Plasma fatty acids in Pirc rats fed low-dose TP-252 versus control diet

TP-252 is a chemically stable form of eicosapentaenoic acid (EPA), an omega-3 fatty acid studied for preventing colorectal cancer. Male F344 Pirc rats, an Apc-mutant model of familial adenomatous polyposis, were fed a low dose of TP-252 (1.5% EPA) or a control AIN-93G diet for 20 weeks. Plasma fatty acids were measured by targeted LC-MS/MS.

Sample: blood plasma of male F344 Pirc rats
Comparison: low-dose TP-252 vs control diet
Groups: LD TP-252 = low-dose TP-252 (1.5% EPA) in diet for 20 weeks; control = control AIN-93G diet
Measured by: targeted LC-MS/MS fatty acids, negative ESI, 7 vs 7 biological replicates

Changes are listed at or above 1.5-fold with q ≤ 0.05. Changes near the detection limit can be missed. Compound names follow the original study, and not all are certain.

Of 30 compounds compared, 2 were higher and 11 lower in “LD TP-252” than in “control”.

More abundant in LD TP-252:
EPA | 9.6-fold, q=2e-10
Docosapentaenoic acid | 2.7-fold, q=8e-07

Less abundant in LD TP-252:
FA 22:4 | 12-fold, q=1e-09
FA 22:3 | 3.7-fold, q=1e-09
Dihomo-gamma-linolenic acid | 3.6-fold, q=1e-09
Arachidonic acid | 3.6-fold, q=2e-09
alpha-Linolenic acid | 2.1-fold, q=0.0001
Docosahexaenoic acid | 2-fold, q=4e-05
Mead acid | 1.9-fold, q=0.0003
Eicosenoic acid | 1.8-fold, q=0.008
Palmitoleic acid | 1.7-fold, q=0.009
FA 20:2 | 1.7-fold, q=0.0002
Oleic acid | 1.6-fold, q=0.008

EPA and n-3 docosapentaenoic acid rose, and omega-6 fatty acids fell: arachidonic acid, dihomo-gamma-linolenic acid and 22:4. This reflects EPA being incorporated in place of n-6 species. Several monounsaturated fatty acids, including oleic and palmitoleic acid, were modestly lower.